Title: Plasma proteome of female Göttingen minipigs 3 days after 2.1 Gy total body irradiation

Female Göttingen minipigs received 2.1 Gy of whole-body gamma irradiation. Plasma taken 3 days afterwards was compared with pre-exposure plasma from the same animals. Albumin was reduced by ethanol precipitation before label-free LC-MS/MS.

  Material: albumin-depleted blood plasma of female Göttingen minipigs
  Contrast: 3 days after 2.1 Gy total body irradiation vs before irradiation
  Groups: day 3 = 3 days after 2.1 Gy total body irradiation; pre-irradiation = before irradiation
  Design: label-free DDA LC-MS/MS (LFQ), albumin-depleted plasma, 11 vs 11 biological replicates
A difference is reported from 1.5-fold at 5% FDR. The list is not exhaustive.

Of 132 proteins tested, none was higher and 1 lower in “day 3” than in “pre-irradiation”.

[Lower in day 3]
  A0A287ANX9 Ig-like domain-containing protein  1.8×, q=0.04

One protein, an immunoglobulin-like chain, was clearly lower at this early time point, by about 1.8-fold.